Itfg1, T-cell immunomodulatory protein, Mus musculus

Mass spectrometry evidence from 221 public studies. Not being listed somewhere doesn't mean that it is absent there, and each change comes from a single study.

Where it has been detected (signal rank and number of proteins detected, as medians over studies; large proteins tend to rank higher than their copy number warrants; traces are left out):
primary neurons | #510 of 9200 (1 study)
urine | #740 of 2000 (1 study)
MIN6 cells | #1800 of 8300 (1 study)
pancreatic islets | #1600 of 5900 (5 studies, 1200 to 2500)
mini-oocytes | #1700 of 6000 (1 study)
visceral adipose tissue | #2100 of 8700 (1 study)
tenocytes | #1800 of 6200 (1 study)
subcutaneous adipose tissue | #2300 of 8700 (1 study)
hippocampal neurons | #2100 of 7300 (2 studies, 1400 to 2900)
paw skin | #2100 of 6900 (2 studies, 530 to 3700)
spinal cord macrophages | #2500 of 8400 (1 study)
nucleus pulposus | #1800 of 4300 (1 study)
full-grown oocytes | #1800 of 4200 (1 study)
podocytes | #2400 of 7400 (1 study)
soleus muscle | #2100 of 5000 (2 studies, 1700 to 2400)
dorsal root ganglion | #2800 of 8800 (2 studies, 2700 to 2800)
saliva | #1400 of 2200 (1 study)
cerebral cortex | #2300 of 5600 (10 studies, middle half 1800 to 2800)
cortex | #2300 of 5400 (2 studies, 2000 to 2600)
spinal cord neural stem cells | #2300 of 5400 (1 study)
cortico-hippocampal neurons | #1900 of 3800 (1 study)
gonadal white adipocytes | #2800 of 7600 (1 study)
hypothalamus | #2600 of 6700 (4 studies, 2500 to 3400)
astrocytes | #2600 of 6200 (1 study)
cortical cultures | #2100 of 4200 (1 study)
hippocampus | #2400 of 5500 (21 studies, middle half 2100 to 2700)
cultured hippocampal neurons | #2200 of 4400 (1 study)
gonadal adipose tissue | #2700 of 6400 (1 study)
hippocampal CA pyramidal cell layer | #2000 of 3800 (1 study)
brain | #2600 of 5800 (30 studies, middle half 2100 to 3000)
nucleus accumbens | #2500 of 5400 (1 study)
sciatic nerve | #2900 of 7000 (3 studies, 2800 to 3200)
mixed forebrain culture | #2000 of 3300 (1 study)
cortical neurons | #2800 of 6000 (5 studies, 1700 to 4200)
cortical cultures (Mus musculus with Human alphaherpesvirus 1) | #2300 of 4100 (1 study)
cerebellum | #2900 of 6300 (6 studies, 1800 to 4700)
colon | #3300 of 8200 (2 studies, 1500 to 5200)
epididymal white adipose tissue | #3100 of 6700 (2 studies, 2900 to 3300)
pancreas | #3200 of 7400 (2 studies, 2800 to 3700)
subcutaneous white adipose tissue | #3200 of 7100 (2 studies, 2500 to 4000)
large intestine | #3300 of 7300 (1 study)
thalamus | #3600 of 8800 (1 study)
embryonic cerebral cortex | #3100 of 6200 (2 studies, 2600 to 3500)
thoracic aorta | #3500 of 7900 (1 study)
GT1-7 cells | #2600 of 4200 (1 study)
microglia | #3300 of 6800 (4 studies, 2200 to 3700)
striatum | #3200 of 6500 (5 studies, 2400 to 5100)
dentate gyrus | #2700 of 4700 (1 study)
prefrontal cortex | #3100 of 6200 (3 studies, 2600 to 4100)
cancer-associated fibroblasts | #3000 of 5500 (1 study)
sperm | #2600 of 4200 (1 study)
forebrain excitatory neurons | #2800 of 4700 (1 study)
brain endothelial cells | #3300 of 6400 (2 studies, 3100 to 3500)
kidney glomerulus | #3900 of 8800 (1 study)
retina | #3300 of 6100 (5 studies, 2500 to 3900)
pericytes | #3000 of 5000 (1 study)
submandibular gland | #2700 of 3900 (1 study)
small intestine epithelium | #3000 of 4900 (1 study)
hepatoma cells | #4100 of 8600 (1 study)
ML-1 cells | #3700 of 7000 (1 study)
forebrain | #3900 of 7600 (1 study)
liver endothelial cells | #2800 of 4100 (1 study)
lung | #4100 of 7900 (5 studies, 2900 to 5300)
mast cells | #3700 of 6600 (1 study)
cardiomyocytes | #3500 of 5800 (2 studies, 3000 to 4000)
LM3 cells | #3500 of 5800 (1 study)
heart | #3500 of 5700 (4 studies, 2200 to 4500)
stomach | #4100 of 7400 (2 studies, 3300 to 4800)
spinal cord stem cell cultures | #3300 of 4900 (1 study)
brown adipose tissue | #3700 of 6100 (3 studies, 1900 to 4200)
late 2-cell embryo | #3500 of 5200 (2 studies, 3400 to 3500)
embryo head | #4200 of 7400 (1 study)
B16-F10 cells | #4200 of 7400 (1 study)
peritoneal macrophages | #4000 of 6800 (1 study)
intestine | #4400 of 8000 (1 study)
colon epithelium (Mus musculus with Citrobacter rodentium) | #3900 of 6300 (1 study)
IMG microglial cells | #4300 of 7700 (2 studies, 3300 to 5300)
cultured microglia | #4100 of 7000 (1 study)
liver | #4000 of 6400 (23 studies, middle half 3700 to 4600)
embryonic fibroblasts | #4600 of 8200 (5 studies, 3000 to 4900)
small intestine | #4200 of 6900 (1 study)
intestinal epithelial cells | #4400 of 7300 (1 study)
small cell lung cancer cells | #3900 of 5700 (1 study)
C2C12 cells | #4400 of 7200 (1 study)
kidney | #4400 of 7100 (8 studies, middle half 3900 to 5300)
cortical astrocytes | #4200 of 6500 (1 study)
kidney tubules | #4300 of 6600 (1 study)
hepatocytes | #4400 of 7100 (2 studies, 3800 to 5100)
bone marrow-derived macrophages | #4200 of 6400 (2 studies, 4200 to 4300)
adipose tissue | #4300 of 6500 (1 study)
spleen | #5000 of 8600 (3 studies, 3700 to 5800)
RAW264.7 cells | #4200 of 6200 (1 study)
lung fibroblasts | #4500 of 7100 (1 study)
colon epithelial cells | #4800 of 7700 (1 study)
muscle stem cells | #4500 of 6900 (1 study)
NIH-3T3 cells | #4600 of 6800 (1 study)
BV-2 cells | #5100 of 8100 (1 study)
mammary xenograft tumor (Homo sapiens with Mus musculus) | #5200 of 8100 (1 study)
B cells | #5000 of 7500 (1 study)
spermatogonia | #5000 of 7300 (1 study)
CD8+ T cells | #5200 of 7800 (2 studies, 4900 to 5400)
ovary | #5400 of 7900 (1 study)
testis | #5700 of 8400 (3 studies, 4300 to 6000)

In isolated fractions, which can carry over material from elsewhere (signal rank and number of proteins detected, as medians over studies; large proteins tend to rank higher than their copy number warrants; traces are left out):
M1 myeloid leukemia cells, cell surface | #250 of 990 (1 study)
brain, extracellular vesicles | #480 of 2900 (2 studies, 340 to 610)
dermal microvascular endothelial cells, extracellular vesicles | #700 of 3300 (1 study)
hippocampus, synaptosomes | #880 of 3000 (1 study)
cortical neuron soma, soma | #1200 of 5800 (1 study)

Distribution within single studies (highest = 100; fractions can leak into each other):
brain 100, subcutaneous white adipose tissue 66, gonadal adipose tissue 57, liver 56, down to spleen 38
paw skin 100, dorsal spinal cord 15, dorsal root ganglion 15, sciatic nerve 14
fractions of 4T1 cells: 2800 g pellet 100, motile vesicles 50, large extracellular vesicles 46, blebbisomes 43, down to small extracellular vesicles 20

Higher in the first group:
FACS-sorted blood progenitor cells from mice; GATA-2 -77 enhancer mutant vs wild type: 1.6-fold (n=3)
primary CD4+ T cells from mice transduced with an empty vector; CD3/CD28 activation for 24 h vs non-stimulated, empty vector: 1.6-fold (n=4)
primary CD4+ T cells from mice transduced with an empty vector; CD3/CD28 activation for 48 h vs non-stimulated, empty vector: 1.5-fold (n=4)
mouse embryonic fibroblasts and early iPSC colonies during reprogramming with Yamanaka factors; CYLD-deficient vs wild-type, day 3 of reprogramming: 2-fold (n=3)
inguinal white adipose tissue of adult male C57BL/6J mice; high-fat diet-induced obesity vs chow-fed control: 2-fold (n=5)
kidney of male mice; ischemia-reperfusion injury vs sham, both on methionine-deprived diet: 1.5-fold (n=3)
MutuDC dendritic cell line from mouse; bafilomycin A1 vs mock: 6.2-fold (n=3)
oocytes isolated from mouse ovaries; postnatal day 5 vs day 2: 2.6-fold (n=6)
oocytes isolated from mouse ovaries; postnatal day 15 vs day 10: 1.5-fold (n=6)
sorted male germ cells from mouse testis; round spermatids vs late diplotene spermatocytes: 1.7-fold (n=3)
sorted male germ cells from mouse testis; zygotene vs leptotene spermatocytes: 8.8-fold (n=3)
synaptic membrane fraction from striatum of mice; glutamatergic neuron-specific Fbxo7 knockout vs wild type: 1.7-fold (n=3)

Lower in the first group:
primary B cells from mouse lymph nodes; activated vs naive: 1.7-fold (n=3)
CD19+ B cells sorted from lymph nodes of adult C57BL/6 mice; LPS and IL-4 (24 h) vs naive: 1.5-fold (n=3)
brain of C57BL/6J mice; 4 weeks vs 1 week of age: 2-fold (n=9)
mouse embryonic fibroblasts with wild-type eIF2α (S/S); 200 nM halofuginone (5 h) vs untreated, in eIF2α S/S cells: 1.4-fold (n=2)
medium conditioned for 24 h by gonadal white adipose tissue adipocytes from high-fat-diet-fed mice; medium from Atg7 knockout adipocytes vs medium from wild type adipocytes, both on high-fat diet: 1.6-fold (n=4)
allograft tumors of mouse melanoma cells grown in C57BL/6 mice; Ndufs4 knockout vs non-targeting control: 1.3-fold (n=4)

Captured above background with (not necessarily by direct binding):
lysosome immunoprecipitates from liver of adult mice; LysoTag (L+) lysosome IP vs control (L-) IP: 76-fold (n=3)

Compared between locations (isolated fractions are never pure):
extracellular vesicles from mouse 4T1 breast cancer cells; MoVes vs small EVs: 2.8-fold higher (n=3)
Mus musculus; brain capillary fraction vs whole brain lysate: 2.3-fold lower (n=4)
Mus musculus; isolated brain endothelial cells vs full brain tissue: 1.9-fold lower (n=4)
Mus musculus; dentate gyrus granule cells vs CA pyramidal cells: 2.9-fold lower (n=2)
Mus musculus nuclear extract; kidney vs liver, ZT4: 1.8-fold higher (n=3)
Mus musculus; liver vs brain: 1.4-fold lower (n=2)